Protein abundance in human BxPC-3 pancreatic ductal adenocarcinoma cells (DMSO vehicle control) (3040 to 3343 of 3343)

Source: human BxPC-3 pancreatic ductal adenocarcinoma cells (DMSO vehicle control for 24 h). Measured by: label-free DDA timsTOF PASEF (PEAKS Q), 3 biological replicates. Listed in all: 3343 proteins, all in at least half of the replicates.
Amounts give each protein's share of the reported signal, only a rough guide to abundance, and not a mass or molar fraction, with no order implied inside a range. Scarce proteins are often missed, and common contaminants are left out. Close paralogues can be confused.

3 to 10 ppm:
Gene,Accession,Description
ABCD1,P33897,ATP-binding cassette sub-family D member 1
ACTBL2,Q562R1,Beta-actin-like protein 2
ADD3,Q9UEY8,Gamma-adducin
ADNP,Q9H2P0,Activity-dependent neuroprotector homeobox protein
AGFG1,P52594,Arf-GAP domain and FG repeat-containing protein 1
AGO1,Q9UL18,Protein argonaute-1
AJUBA,Q96IF1,LIM domain-containing protein ajuba
ALG13,Q9NP73,UDP-N-acetylglucosamine transferase subunit ALG13
ANKHD1,Q8IWZ3,Ankyrin repeat and KH domain-containing protein 1
ARFGAP3,Q9NP61,ADP-ribosylation factor GTPase-activating protein 3
ARHGAP12,Q8IWW6,Rho GTPase-activating protein 12
ARHGAP29,Q52LW3,Rho GTPase-activating protein 29
ARHGEF10,O15013,Rho guanine nucleotide exchange factor 10
ARL8B,Q9NVJ2,ADP-ribosylation factor-like protein 8B
ARMC1,Q9NVT9,Armadillo repeat-containing protein 1
ASAP1,Q9ULH1,"Arf-GAP with SH3 domain, ANK repeat and PH domain-containing protein 1"
ASCC2,Q9H1I8,Activating signal cointegrator 1 complex subunit 2
ATAD3B,Q5T9A4,ATPase family AAA domain-containing protein 3B
ATG7,O95352,Ubiquitin-like modifier-activating enzyme ATG7
ATP9A,O75110,Probable phospholipid-transporting ATPase IIA
ATXN2,Q99700,Ataxin-2
BAX,Q07812,Apoptosis regulator BAX
BCL2L13,Q9BXK5,Bcl-2-like protein 13
BCR,P11274,Breakpoint cluster region protein
CASC3,O15234,Protein CASC3
CC2D1A,Q6P1N0,Coiled-coil and C2 domain-containing protein 1A
CCDC22,O60826,Coiled-coil domain-containing protein 22
CEP170B,Q9Y4F5,Centrosomal protein of 170 kDa protein B
CETN2,P41208,Centrin-2
CHD1L,Q86WJ1,Chromodomain-helicase-DNA-binding protein 1-like
CHD3,Q12873,Chromodomain-helicase-DNA-binding protein 3
CHMP5,Q9NZZ3,Charged multivesicular body protein 5
CHTF18,Q8WVB6,Chromosome transmission fidelity protein 18 homolog
CIAO1,O76071,Probable cytosolic iron-sulfur protein assembly protein CIAO1
CIP2A,Q8TCG1,Protein CIP2A
CISD2,Q8N5K1,CDGSH iron-sulfur domain-containing protein 2
CNN3,Q15417,Calponin-3
COMMD4,Q9H0A8,COMM domain-containing protein 4
COQ6,Q9Y2Z9,"Ubiquinone biosynthesis monooxygenase COQ6, mitochondrial"
COQ8B,Q96D53,"Atypical kinase COQ8B, mitochondrial"
CPNE3,O75131,Copine-3
CRIP2,P52943,Cysteine-rich protein 2
CUSTOS,Q96C57,Protein CUSTOS
DAB2,P98082,Disabled homolog 2
DCTN4,Q9UJW0,Dynactin subunit 4
DDX20,Q9UHI6,Probable ATP-dependent RNA helicase DDX20
DHX16,O60231,Pre-mRNA-splicing factor ATP-dependent RNA helicase DHX16
DICER1,Q9UPY3,Endoribonuclease Dicer
DIDO1,Q9BTC0,Death-inducer obliterator 1
DLGAP5,Q15398,Disks large-associated protein 5
DNAAF5,Q86Y56,Dynein axonemal assembly factor 5
DNMBP,Q6XZF7,Dynamin-binding protein
DOCK7,Q96N67,Dedicator of cytokinesis protein 7
DVL2,O14641,Segment polarity protein dishevelled homolog DVL-2
DYNLRB1,Q9NP97,Dynein light chain roadblock-type 1
ECT2,Q9H8V3,Protein ECT2
EDEM3,Q9BZQ6,ER degradation-enhancing alpha-mannosidase-like protein 3
EFL1,Q7Z2Z2,Elongation factor-like GTPase 1
EHD4,Q9H223,EH domain-containing protein 4
EIF1AD,Q8N9N8,Probable RNA-binding protein EIF1AD
ELP2,Q6IA86,Elongator complex protein 2
ELP3,Q9H9T3,Elongator complex protein 3
EMC8,O43402,ER membrane protein complex subunit 8
EPS8,Q12929,Epidermal growth factor receptor kinase substrate 8
ERBIN,Q96RT1,Erbin
EXOC5,O00471,Exocyst complex component 5
EXOSC3,Q9NQT5,Exosome complex component RRP40
FADD,Q13158,FAS-associated death domain protein
FAM111A,Q96PZ2,Serine protease FAM111A
FAM83B,Q5T0W9,Protein FAM83B
FGD3,Q5JSP0,"FYVE, RhoGEF and PH domain-containing protein 3"
FIP1L1,Q6UN15,Pre-mRNA 3'-end-processing factor FIP1
FKBP1A,P62942,Peptidyl-prolyl cis-trans isomerase FKBP1A
FMNL2,Q96PY5,Formin-like protein 2
FN3KRP,Q9HA64,Ketosamine-3-kinase
FOSL1,P15407,Fos-related antigen 1
FTO,Q9C0B1,Alpha-ketoglutarate-dependent dioxygenase FTO
GAPDH,P04406,Glyceraldehyde-3-phosphate dehydrogenase
GID8,Q9NWU2,Glucose-induced degradation protein 8 homolog
GIT2,Q14161,ARF GTPase-activating protein GIT2
GNL2,Q13823,Nucleolar GTP-binding protein 2
GNL3,Q9BVP2,Guanine nucleotide-binding protein-like 3
GOLGA1,Q92805,Golgin subfamily A member 1
GOLGA5,Q8TBA6,Golgin subfamily A member 5
GOSR2,O14653,Golgi SNAP receptor complex member 2
GPR89A,B7ZAQ6,Golgi pH regulator A
GPT2,Q8TD30,Alanine aminotransferase 2
HAUS5,O94927,HAUS augmin-like complex subunit 5
HEATR5A,Q86XA9,HEAT repeat-containing protein 5A
HOMER3,Q9NSC5,Homer protein homolog 3
HOOK1,Q9UJC3,Protein Hook homolog 1
HS1BP3,Q53T59,HCLS1-binding protein 3
HSD17B11,Q8NBQ5,Estradiol 17-beta-dehydrogenase 11
HUS1,O60921,Checkpoint protein HUS1
IMPA1,P29218,Inositol monophosphatase 1
INPP4B,O15327,Inositol polyphosphate 4-phosphatase type II
IREB2,P48200,Iron-responsive element-binding protein 2
ITSN1,Q15811,Intersectin-1
IWS1,Q96ST2,Protein IWS1 homolog
KCTD5,Q9NXV2,BTB/POZ domain-containing protein KCTD5
KIAA1671,Q9BY89,Uncharacterized protein KIAA1671
KIF13A,Q9H1H9,Kinesin-like protein KIF13A
KIF2A,O00139,Kinesin-like protein KIF2A
KLC2,Q9H0B6,Kinesin light chain 2
LARP4B,Q92615,La-related protein 4B
LEO1,Q8WVC0,RNA polymerase-associated protein LEO1
LIG3,P49916,DNA ligase 3
LRRC57,Q8N9N7,Leucine-rich repeat-containing protein 57
LRSAM1,Q6UWE0,E3 ubiquitin-protein ligase LRSAM1
LSM14B,Q9BX40,Protein LSM14 homolog B
MAP1S,Q66K74,Microtubule-associated protein 1S
MAP3K20,Q9NYL2,Mitogen-activated protein kinase kinase kinase 20
MAP4K4,O95819,Mitogen-activated protein kinase kinase kinase kinase 4
MAP4K5,Q9Y4K4,Mitogen-activated protein kinase kinase kinase kinase 5
MED12,Q93074,Mediator of RNA polymerase II transcription subunit 12
METTL15,A6NJ78,12S rRNA N(4)-cytidine methyltransferase METTL15
METTL3,Q86U44,N(6)-adenosine-methyltransferase catalytic subunit METTL3
MGAT2,Q10469,"Alpha-1,6-mannosyl-glycoprotein 2-beta-N-acetylglucosaminyltransferase"
MGLL,Q99685,Monoglyceride lipase
MIOS,Q9NXC5,GATOR2 complex protein MIOS
MIPEP,Q99797,Mitochondrial intermediate peptidase
MMAB,Q96EY8,Corrinoid adenosyltransferase MMAB
MMGT1,Q8N4V1,ER membrane protein complex subunit 5
MOCS3,O95396,Adenylyltransferase and sulfurtransferase MOCS3
MORF4L2,Q15014,Mortality factor 4-like protein 2
MOSPD2,Q8NHP6,Motile sperm domain-containing protein 2
MROH1,Q8NDA8,Maestro heat-like repeat-containing protein family member 1
MRPL24,Q96A35,Large ribosomal subunit protein uL24m
MRPL28,Q13084,Large ribosomal subunit protein bL28m
MT-CO1,P00395,Cytochrome c oxidase subunit 1
MT-ND4,P03905,NADH-ubiquinone oxidoreductase chain 4
MT-ND5,P03915,NADH-ubiquinone oxidoreductase chain 5
MT2A,P02795,Metallothionein-2
MTMR3,Q13615,"Phosphatidylinositol-3,5-bisphosphate 3-phosphatase MTMR3"
MTPAP,Q9NVV4,"Poly(A) RNA polymerase, mitochondrial"
MYO10,Q9HD67,Unconventional myosin-X
N4BP1,O75113,NEDD4-binding protein 1
NFKBIA,P25963,NF-kappa-B inhibitor alpha
NME3,Q13232,Nucleoside diphosphate kinase 3
NPEPL1,Q8NDH3,Probable aminopeptidase NPEPL1
NSMCE3,Q96MG7,Non-structural maintenance of chromosomes element 3 homolog
NTMT1,Q9BV86,N-terminal Xaa-Pro-Lys N-methyltransferase 1
NVL,O15381,Nuclear valosin-containing protein-like
OSBPL10,Q9BXB5,Oxysterol-binding protein-related protein 10
OXR1,Q8N573,Oxidation resistance protein 1
PAK1,Q13153,Serine/threonine-protein kinase PAK 1
PBK,Q96KB5,Lymphokine-activated killer T-cell-originated protein kinase
PCLAF,Q15004,PCNA-associated factor
PDRG1,Q9NUG6,p53 and DNA damage-regulated protein 1
PEX3,P56589,Peroxisomal biogenesis factor 3
PHF2,O75151,Lysine-specific demethylase PHF2
PHKG2,P15735,"Phosphorylase b kinase gamma catalytic chain, liver/testis isoform"
PIK3C3,Q8NEB9,Phosphatidylinositol 3-kinase catalytic subunit type 3
PIK3CA,P42336,"Phosphatidylinositol 4,5-bisphosphate 3-kinase catalytic subunit alpha isoform"
PLK1,P53350,Serine/threonine-protein kinase PLK1
POLR1C,O15160,DNA-directed RNA polymerases I and III subunit RPAC1
POLR1D,P0DPB6,DNA-directed RNA polymerases I and III subunit RPAC2
POLR1E,Q9GZS1,DNA-directed RNA polymerase I subunit RPA49
POLR2G,P62487,DNA-directed RNA polymerase II subunit RPB7
PPCS,Q9HAB8,Phosphopantothenate--cysteine ligase
PPP1R12B,O60237,Protein phosphatase 1 regulatory subunit 12B
PRAG1,Q86YV5,Inactive tyrosine-protein kinase PRAG1
PRCC,Q92733,Proline-rich protein PRCC
PRPF38B,Q5VTL8,Pre-mRNA-splicing factor 38B
PSME4,Q14997,Proteasome activator complex subunit 4
PTGR3,Q8N4Q0,Prostaglandin reductase 3
PTRH1,Q86Y79,Peptidyl-tRNA hydrolase
RAB23,Q9ULC3,Ras-related protein Rab-23
RAB3D,O95716,Ras-related protein Rab-3D
RAB6A,P20340,Ras-related protein Rab-6A
RANBP9,Q96S59,Ran-binding protein 9
RAP2B,P61225,Ras-related protein Rap-2b
RAPH1,Q70E73,Ras-associated and pleckstrin homology domains-containing protein 1
RBM12B,Q8IXT5,RNA-binding protein 12B
RBM19,Q9Y4C8,Probable RNA-binding protein 19
REL,Q04864,Proto-oncogene c-Rel
RER1,O15258,Protein RER1
RFC2,P35250,Replication factor C subunit 2
RNF149,Q8NC42,E3 ubiquitin-protein ligase RNF149
RNMT,O43148,mRNA cap guanine-N(7) methyltransferase
RPAP3,Q9H6T3,RNA polymerase II-associated protein 3
RPP40,O75818,Ribonuclease P protein subunit p40
RRP15,Q9Y3B9,RRP15-like protein
S100P,P25815,Protein S100-P
SBNO1,A3KN83,Protein strawberry notch homolog 1
SELENOO,Q9BVL4,"Protein adenylyltransferase SelO, mitochondrial"
SH2D4A,Q9H788,SH2 domain-containing protein 4A
SHMT1,P34896,"Serine hydroxymethyltransferase, cytosolic"
SLC1A5,Q15758,Neutral amino acid transporter B(0)
SLC25A17,O43808,Peroxisomal membrane protein PMP34
SLC25A6,P12236,ADP/ATP translocase 3
SLC30A1,Q9Y6M5,Proton-coupled zinc antiporter SLC30A1
SLFN5,Q08AF3,Schlafen family member 5
SLMAP,Q14BN4,Sarcolemmal membrane-associated protein
SMARCA2,P51531,SWI/SNF-related matrix-associated actin-dependent regulator of chromatin subfamily A member 2
SMARCB1,Q12824,SWI/SNF-related matrix-associated actin-dependent regulator of chromatin subfamily B member 1
SMPD4,Q9NXE4,Sphingomyelin phosphodiesterase 4
SMTN,P53814,Smoothelin
SP3,Q02447,Transcription factor Sp3
SPRYD7,Q5W111,SPRY domain-containing protein 7
SRP19,P09132,Signal recognition particle 19 kDa protein
SSU72,Q9NP77,RNA polymerase II subunit A C-terminal domain phosphatase SSU72
STAP2,Q9UGK3,Signal-transducing adaptor protein 2
STK3,Q13188,Serine/threonine-protein kinase 3
STK32C,Q86UX6,Serine/threonine-protein kinase 32C
STK38,Q15208,Serine/threonine-protein kinase 38
STK4,Q13043,Serine/threonine-protein kinase 4
STX17,P56962,Syntaxin-17
SUPV3L1,Q8IYB8,"ATP-dependent RNA helicase SUPV3L1, mitochondrial"
SUZ12,Q15022,Polycomb protein SUZ12
SVIL,O95425,Supervillin
SYF2,O95926,Pre-mRNA-splicing factor SYF2
TATDN1,Q6P1N9,Deoxyribonuclease TATDN1
TBCB,Q99426,Tubulin-folding cofactor B
TCF25,Q9BQ70,Ribosome quality control complex subunit TCF25
TENT4B,Q8NDF8,Terminal nucleotidyltransferase 4B
TFB2M,Q9H5Q4,"Dimethyladenosine transferase 2, mitochondrial"
THOC6,Q86W42,THO complex subunit 6
TMLHE,Q9NVH6,"Trimethyllysine dioxygenase, mitochondrial"
TNS3,Q68CZ2,Tensin-3
TOE1,Q96GM8,Target of EGR1 protein 1
TOLLIP,Q9H0E2,Toll-interacting protein
TOP3B,O95985,DNA topoisomerase 3-beta-1
TOR1A,O14656,Torsin-1A
TPRKB,Q9Y3C4,EKC/KEOPS complex subunit TPRKB
TRIM26,Q12899,Tripartite motif-containing protein 26
TRIM56,Q9BRZ2,E3 ubiquitin-protein ligase TRIM56
TSEN34,Q9BSV6,tRNA-splicing endonuclease subunit Sen34
TTC19,Q6DKK2,"Tetratricopeptide repeat protein 19, mitochondrial"
TUFT1,Q9NNX1,Tuftelin
TXNIP,Q9H3M7,Thioredoxin-interacting protein
TYK2,P29597,Non-receptor tyrosine-protein kinase TYK2
TYW3,Q6IPR3,tRNA wybutosine-synthesizing protein 3 homolog
UBR1,Q8IWV7,E3 ubiquitin-protein ligase UBR1
URB2,Q14146,Unhealthy ribosome biogenesis protein 2 homolog
USF2,Q15853,Upstream stimulatory factor 2
USP3,Q9Y6I4,Ubiquitin carboxyl-terminal hydrolase 3
WDFY1,Q8IWB7,WD repeat and FYVE domain-containing protein 1
WDR55,Q9H6Y2,WD repeat-containing protein 55
WDR59,Q6PJI9,GATOR2 complex protein WDR59
XPO4,Q9C0E2,Exportin-4
YTHDC2,Q9H6S0,3'-5' RNA helicase YTHDC2
YTHDF1,Q9BYJ9,YTH domain-containing family protein 1
ZC3H11A,O75152,Zinc finger CCCH domain-containing protein 11A
ZDHHC5,Q9C0B5,Palmitoyltransferase ZDHHC5
ZMYM2,Q9UBW7,Zinc finger MYM-type protein 2
ZMYM4,Q5VZL5,Zinc finger MYM-type protein 4
ZNF185,O15231,Zinc finger protein 185
ZZEF1,O43149,Zinc finger ZZ-type and EF-hand domain-containing protein 1

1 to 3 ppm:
Gene,Accession,Name
ABR,Q12979,Active breakpoint cluster region-related protein
ARHGEF40,Q8TER5,Rho guanine nucleotide exchange factor 40
ATP6AP1,Q15904,V-type proton ATPase subunit S1
BAZ2A,Q9UIF9,Bromodomain adjacent to zinc finger domain protein 2A
BCAR3,O75815,Breast cancer anti-estrogen resistance protein 3
BOP1,Q14137,Ribosome biogenesis protein BOP1
BPNT2,Q9NX62,"Golgi-resident adenosine 3',5'-bisphosphate 3'-phosphatase"
CARMIL1,Q5VZK9,F-actin-uncapping protein LRRC16A
CCDC51,Q96ER9,Mitochondrial potassium channel
CDS2,O95674,Phosphatidate cytidylyltransferase 2
CIAO2B,Q9Y3D0,Cytosolic iron-sulfur assembly component 2B
FAM114A2,Q9NRY5,Protein FAM114A2
FNBP4,Q8N3X1,Formin-binding protein 4
GPHN,Q9NQX3,Gephyrin
GTF2E2,P29084,Transcription initiation factor IIE subunit beta
GTF2H1,P32780,General transcription factor IIH subunit 1
HMBS,P08397,Porphobilinogen deaminase
KDM3B,Q7LBC6,Lysine-specific demethylase 3B
KGD4,P82909,Alpha-ketoglutarate dehydrogenase component 4
KIF16B,Q96L93,Kinesin-like protein KIF16B
LIMCH1,Q9UPQ0,LIM and calponin homology domains-containing protein 1
LRRC8D,Q7L1W4,Volume-regulated anion channel subunit LRRC8D
LSM14A,Q8ND56,Protein LSM14 homolog A
MAN1A2,O60476,"Mannosyl-oligosaccharide 1,2-alpha-mannosidase IB"
MDN1,Q9NU22,Midasin
MFSD5,Q6N075,Molybdate-anion transporter
NFIB,O00712,Nuclear factor 1 B-type
NT5C,Q8TCD5,"5'(3')-deoxyribonucleotidase, cytosolic type"
PLEKHM2,Q8IWE5,Pleckstrin homology domain-containing family M member 2
PRKCD,Q05655,Protein kinase C delta type
PTK2B,Q14289,Protein-tyrosine kinase 2-beta
RAB11FIP5,Q9BXF6,Rab11 family-interacting protein 5
RARS2,Q5T160,"Probable arginine--tRNA ligase, mitochondrial"
RELL1,Q8IUW5,RELT-like protein 1
RP2,O75695,Protein XRP2
RRS1,Q15050,Ribosome biogenesis regulatory protein homolog
SAAL1,Q96ER3,Protein SAAL1
SH3KBP1,Q96B97,SH3 domain-containing kinase-binding protein 1
STEAP3,Q658P3,Metalloreductase STEAP3
SURF2,Q15527,Surfeit locus protein 2
TAOK1,Q7L7X3,Serine/threonine-protein kinase TAO1
TBC1D13,Q9NVG8,TBC1 domain family member 13
TLE4,Q04727,Transducin-like enhancer protein 4
URB1,O60287,Nucleolar pre-ribosomal-associated protein 1
VAMP3,Q15836,Vesicle-associated membrane protein 3
VPS28,Q9UK41,Vacuolar protein sorting-associated protein 28 homolog
VPS41,P49754,Vacuolar protein sorting-associated protein 41 homolog
ZCCHC8,Q6NZY4,Zinc finger CCHC domain-containing protein 8
ZNF148,Q9UQR1,Zinc finger protein 148

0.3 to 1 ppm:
Gene name,Accession,Protein
EIPR1,Q53HC9,EARP and GARP complex-interacting protein 1
ELOA,Q14241,Elongin-A
ITGB6,P18564,Integrin beta-6
MTMR9,Q96QG7,Myotubularin-related protein 9
THBS1,P07996,Thrombospondin-1
TIGAR,Q9NQ88,"Fructose-2,6-bisphosphatase TIGAR"